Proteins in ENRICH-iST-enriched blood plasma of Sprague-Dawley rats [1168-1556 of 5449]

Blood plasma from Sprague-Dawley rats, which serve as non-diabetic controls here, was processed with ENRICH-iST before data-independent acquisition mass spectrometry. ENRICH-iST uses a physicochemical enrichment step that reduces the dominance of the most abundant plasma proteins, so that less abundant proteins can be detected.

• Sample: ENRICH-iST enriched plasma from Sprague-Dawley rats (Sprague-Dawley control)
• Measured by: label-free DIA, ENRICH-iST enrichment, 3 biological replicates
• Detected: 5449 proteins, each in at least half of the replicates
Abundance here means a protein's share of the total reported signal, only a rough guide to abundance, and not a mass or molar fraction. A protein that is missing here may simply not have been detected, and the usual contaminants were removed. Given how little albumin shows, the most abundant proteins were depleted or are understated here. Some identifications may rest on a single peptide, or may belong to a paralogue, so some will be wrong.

1168. ENSRNOG00000064832	44 ppm
1169. Atp5mf	44 ppm
1170. Mff	44 ppm
1171. Mmp8	44 ppm
1172. Tap2	44 ppm
1173. Lox	44 ppm
1174. Hypk	44 ppm
1175. Rpsa	43 ppm
1176. Adipoq	43 ppm
1177. Rbm38	43 ppm
1178. Ndufb10	43 ppm
1179. Sucla2	43 ppm
1180. Shmt2	43 ppm
1181. Got1	43 ppm
1182. Rps3	43 ppm
1183. Ppfia1	43 ppm
1184. Mgam	43 ppm
1185. Phgdh	43 ppm
1186. Serbp1	43 ppm
1187. Slc30a1	43 ppm
1188. Acaca	43 ppm
1189. Scp2	43 ppm
1190. Ctsz	43 ppm
1191. Nebl	43 ppm
1192. Myct1	43 ppm
1193. Psmd9	43 ppm
1194. Snx12	43 ppm
1195. Slc25a20	43 ppm
1196. Eif4ebp1	42 ppm
1197. Ergic1	42 ppm
1198. Mthfd2	42 ppm
1199. Tmed7	42 ppm
1200. Arf4	42 ppm
1201. Cr2	42 ppm
1202. Cyc1	42 ppm
1203. Myo1e	42 ppm
1204. Slc6a4	42 ppm
1205. Chmp3	42 ppm
1206. Mtpn	41 ppm
1207. ENSRNOG00000071189	41 ppm
1208. Pycard	41 ppm
1209. Hibadh	41 ppm
1210. Gpd1l1	41 ppm
1211. Ganab	41 ppm
1212. Ubash3b	41 ppm
1213. Eif4a1	41 ppm
1214. Glipr2	41 ppm
1215. Ppid	41 ppm
1216. Tradd	41 ppm
1217. Tfrc	41 ppm
1218. Mmp14	41 ppm
1219. Reps1	41 ppm
1220. Ndufa3	41 ppm
1221. ENSRNOG00000070415	41 ppm
1222. Rtraf	41 ppm
1223. Msln	41 ppm
1224. Ampd2	41 ppm
1225. Nmral1	41 ppm
1226. Ndufs3	41 ppm
1227. Itpkb	41 ppm
1228. Psme2	41 ppm
1229. Spon1	41 ppm
1230. Sgta	41 ppm
1231. Rad23b	40 ppm
1232. Pgam1	40 ppm
1233. As3mt	40 ppm
1234. Lgals3	40 ppm
1235. Eml2	40 ppm
1236. Nomo1	40 ppm
1237. Skp1	40 ppm
1238. Ppp2ca	40 ppm
1239. Gstp1	40 ppm
1240. Plec	40 ppm
1241. Ccdc6	40 ppm
1242. Pigk	40 ppm, found in 2 of 3
1243. Adamts2	40 ppm
1244. Art3	40 ppm
1245. Stk26	40 ppm
1246. Upf1	40 ppm
1247. Ufm1	40 ppm
1248. Nt5c	40 ppm
1249. Ripor3	40 ppm
1250. Esyt2	40 ppm
1251. Pcca	40 ppm
1252. ENSRNOG00000070729	40 ppm
1253. Ccdc124	39 ppm
1254. Kcna3	39 ppm
1255. Serpinb2	39 ppm
1256. Cirbp	39 ppm
1257. Nt5c3a	39 ppm
1258. Cat	39 ppm
1259. Fam20c	39 ppm
1260. Aip	39 ppm
1261. Pla2g7	39 ppm
1262. Bcl2l1	39 ppm
1263. Msto1	39 ppm
1264. She	39 ppm
1265. Mbnl2	39 ppm
1266. Colec10	39 ppm
1267. Aak1	39 ppm
1268. Tmcc2	39 ppm
1269. Snx17	39 ppm
1270. Pir	39 ppm
1271. Fgfr1op2	39 ppm
1272. Rab3d	39 ppm
1273. Myo9b	39 ppm
1274. Cacybp	39 ppm
1275. Ap2b1	39 ppm
1276. Gmppb	39 ppm
1277. Zmpste24	39 ppm
1278. Armc10	39 ppm
1279. ENSRNOG00000066004	39 ppm
1280. Ptpa	39 ppm
1281. Tpd52l2	39 ppm
1282. Tm9sf3	39 ppm
1283. Jak2	39 ppm
1284. Ndufa2	38 ppm
1285. Shroom4	38 ppm
1286. Pdap1	38 ppm
1287. Lgals2	38 ppm
1288. Hsdl1	38 ppm
1289. Srgn	38 ppm
1290. Ldlrap1	38 ppm
1291. Napg	38 ppm
1292. Arhgef1	38 ppm
1293. Prap1	38 ppm
1294. Crim1	38 ppm
1295. Triobp	38 ppm
1296. Abhd16a	38 ppm
1297. Echdc1	38 ppm
1298. Lrrfip2	38 ppm
1299. Golgb1	38 ppm
1300. Nampt	38 ppm
1301. Hspa4	38 ppm
1302. ENSRNOG00000067894	38 ppm
1303. Elmo1	38 ppm
1304. Ube2d1	37 ppm
1305. Gba	37 ppm
1306. Vamp5	37 ppm
1307. Strn3	37 ppm
1308. Dgkh	37 ppm
1309. Stmn1	37 ppm
1310. Sec11a	37 ppm
1311. Homer3	37 ppm
1312. Dnaja2	37 ppm
1313. Commd9	37 ppm
1314. Atp5mpl	37 ppm
1315. Lancl1	37 ppm
1316. Ahnak	37 ppm
1317. Sec31a	37 ppm
1318. Tomm34	37 ppm
1319. Sod1	37 ppm
1320. Syap1	37 ppm
1321. Gpsm3	37 ppm
1322. Htra1	37 ppm
1323. Acads	37 ppm
1324. Hbs1l	37 ppm
1325. Tomm70	37 ppm
1326. Ap3m1	37 ppm
1327. Pycr3	36 ppm
1328. Cc2d1b	36 ppm
1329. Psmc3	36 ppm
1330. Asl	36 ppm
1331. Ehbp1l1	36 ppm
1332. Plcb3	36 ppm
1333. Gsr	36 ppm
1334. Adamts1	36 ppm
1335. Jpt1	36 ppm
1336. Serpinb6a	36 ppm
1337. Ufl1	36 ppm
1338. Tpst2	36 ppm
1339. S100a8	36 ppm, found in 2 of 3
1340. Sptb	36 ppm
1341. Adam10	36 ppm
1342. Npepl1	36 ppm
1343. Napsa	36 ppm
1344. Tmx3	36 ppm
1345. Pfdn2	36 ppm
1346. Nars1	36 ppm
1347. Tbc1d10b	36 ppm
1348. Fkbp1a	36 ppm
1349. Pon2	36 ppm
1350. Rps6ka3	36 ppm
1351. Matk	36 ppm
1352. Fkbp11	35 ppm
1353. Ranbp1	35 ppm
1354. Ppp3r1	35 ppm
1355. Mark2	35 ppm
1356. Cfp	35 ppm
1357. Ostc	35 ppm
1358. Aldob	35 ppm
1359. Acadvl	35 ppm
1360. Tsc22d4	35 ppm
1361. Actr1b	35 ppm
1362. Rbm3	35 ppm
1363. Myo6	35 ppm
1364. Dipk2b	35 ppm
1365. Rpn2	35 ppm
1366. Ndufs8	35 ppm
1367. Dap3	35 ppm
1368. Clpp	35 ppm
1369. Iars1	35 ppm
1370. Gsk3b	35 ppm
1371. Serpinb9	35 ppm
1372. Pdha1	35 ppm
1373. Pafah1b2	35 ppm
1374. Slc18a2	35 ppm
1375. ENSRNOG00000067007	35 ppm
1376. Prps1	35 ppm
1377. Vars1	35 ppm
1378. Sec14l2	35 ppm
1379. Proz	35 ppm
1380. Ap2m1	34 ppm
1381. Acp5	34 ppm
1382. Eif2a	34 ppm
1383. Adgre5	34 ppm
1384. Eif2s2	34 ppm
1385. Ptk2	34 ppm
1386. Fam107b	34 ppm
1387. Adprh	34 ppm
1388. Get3	34 ppm
1389. Tomm22	34 ppm
1390. Enpp4	34 ppm
1391. Psmd8	34 ppm
1392. Prdx6	34 ppm
1393. Nrgn	34 ppm
1394. Snx15	34 ppm
1395. Ddx1	34 ppm
1396. Lama4	34 ppm
1397. Cpne1	34 ppm
1398. Rabgap1	34 ppm
1399. Krtdap	34 ppm
1400. Vcpip1	34 ppm
1401. Eif2s3y	34 ppm
1402. Eif3k	34 ppm
1403. Enpep	34 ppm
1404. Fubp1	34 ppm
1405. Lamtor5	34 ppm
1406. Arrb1	34 ppm
1407. Ptges3	34 ppm
1408. Cnnm4	34 ppm
1409. Kti12	33 ppm
1410. Atp6v0a1	33 ppm
1411. Ggt5	33 ppm
1412. Stat5b	33 ppm
1413. Ppp2r1b	33 ppm
1414. Gh1	33 ppm
1415. Cilp	33 ppm
1416. ENSRNOG00000070109	33 ppm
1417. Pi4ka	33 ppm
1418. Gda	33 ppm
1419. Eef1e1	33 ppm
1420. Clk2	33 ppm
1421. Lamtor2	33 ppm
1422. Wfdc1	33 ppm
1423. Actn4	33 ppm
1424. Por	33 ppm
1425. Atp6v1b2	33 ppm
1426. Fhl3	33 ppm
1427. Pfdn5	33 ppm
1428. Ptpra	33 ppm
1429. Cbl	33 ppm
1430. Ophn1	33 ppm
1431. Chmp1a	33 ppm
1432. Sphkap	33 ppm
1433. Apmap	33 ppm
1434. Ufd1	33 ppm
1435. Comt	33 ppm
1436. Gtpbp1	33 ppm
1437. Sugt1	33 ppm
1438. Smap1	32 ppm
1439. Pgd	32 ppm
1440. Slc1a4	32 ppm
1441. Oit3	32 ppm
1442. Ipo5	32 ppm
1443. Vti1a	32 ppm
1444. Paics	32 ppm
1445. Auh	32 ppm
1446. Rap2a	32 ppm
1447. RGD1304884	32 ppm
1448. Mlec	32 ppm
1449. Cdk5rap3	32 ppm
1450. Tmx4	32 ppm
1451. Gdpd2	32 ppm
1452. Sccpdh	32 ppm
1453. Zdhhc20	32 ppm
1454. Tns1	32 ppm
1455. Pfdn1	32 ppm
1456. Hook3	32 ppm
1457. Abhd4	32 ppm
1458. Rock1	32 ppm
1459. Tmem258b	32 ppm
1460. Nhlrc3	32 ppm
1461. Mcu	32 ppm
1462. Lrp1	32 ppm
1463. Nras	32 ppm
1464. Ethe1	32 ppm
1465. Ppme1	32 ppm
1466. Eif4e	32 ppm
1467. Plpbp	32 ppm
1468. Prpsap2	32 ppm
1469. Rpl4	32 ppm
1470. Gars1	31 ppm
1471. Ndufc2	31 ppm
1472. Fam177a1	31 ppm
1473. Eps15l1	31 ppm
1474. Arhgap17	31 ppm
1475. Lsm3	31 ppm
1476. Tm9sf4	31 ppm
1477. Fxr1	31 ppm
1478. Gpi	31 ppm
1479. Bcat2	31 ppm
1480. Nptn	31 ppm
1481. Cyb5r4	31 ppm
1482. Vps4b	31 ppm
1483. Sdf2l1	31 ppm
1484. Septin4	31 ppm
1485. Picalm	31 ppm
1486. Cltb	31 ppm
1487. Aprt	31 ppm
1488. Akr1b1	31 ppm
1489. Arl8a	31 ppm
1490. Rexo2	31 ppm
1491. Pon3	31 ppm
1492. Atp6v1c1	31 ppm
1493. Myd88	31 ppm
1494. Bmp1	31 ppm
1495. Slit1	31 ppm
1496. Psmc5	31 ppm
1497. Timm13	31 ppm
1498. Decr1	31 ppm
1499. Maged2	31 ppm
1500. Slk	31 ppm
1501. Abcf1	31 ppm
1502. LOC100361705	31 ppm, found in 2 of 3
1503. Ap1m1	31 ppm
1504. Ndufa12	31 ppm
1505. Abcc4	31 ppm
1506. Aco1	30 ppm
1507. Tfg	30 ppm
1508. Lima1	30 ppm
1509. Atp6v1a	30 ppm
1510. Ncln	30 ppm
1511. Copz1	30 ppm
1512. Naga	30 ppm
1513. Dock8	30 ppm
1514. Sec16a	30 ppm
1515. Fyn	30 ppm
1516. C1qa	30 ppm
1517. Hars1	30 ppm
1518. Psmc4	30 ppm
1519. Cpne3	30 ppm
1520. Defa	30 ppm
1521. Trip11	30 ppm
1522. Sec62	30 ppm
1523. Fis1	30 ppm
1524. Rcn1	30 ppm
1525. Acot2	30 ppm
1526. Dynlrb1	30 ppm
1527. Psmf1	30 ppm
1528. Itm2b	30 ppm
1529. Nav1	30 ppm
1530. Galns	30 ppm
1531. Trap1	30 ppm
1532. Pitpnm2	30 ppm
1533. AABR07044388.2	30 ppm
1534. Sh3pxd2b	30 ppm
1535. Erlin2	30 ppm
1536. Stx4	30 ppm
1537. Pecam1	30 ppm
1538. Heg1	30 ppm
1539. Rab38	30 ppm
1540. Tial1	29 ppm
1541. Mesd	29 ppm
1542. Efr3a	29 ppm
1543. Prom1	29 ppm
1544. ENSRNOG00000065406	29 ppm
1545. Tmc6	29 ppm
1546. Plp1	29 ppm
1547. Abi1	29 ppm
1548. Farsb	29 ppm
1549. Hnrnph3	29 ppm
1550. Unc45a	29 ppm
1551. Dctn1	29 ppm
1552. G3bp1	29 ppm
1553. Ermp1	29 ppm
1554. Mgll	29 ppm
1555. Golga4	29 ppm
1556. Coro7	29 ppm